General vesicular transport factor p115 (USO1), Felis catus

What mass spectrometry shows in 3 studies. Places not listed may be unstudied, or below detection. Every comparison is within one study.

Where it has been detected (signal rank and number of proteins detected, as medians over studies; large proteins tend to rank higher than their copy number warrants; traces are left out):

- renal cortex  no. 430 of 2600 (1 study)
- renal medulla  no. 690 of 2400 (1 study)
- oocytes  no. 1200 of 3200 (1 study)
- blood serum  no. 880 of 1600 (1 study)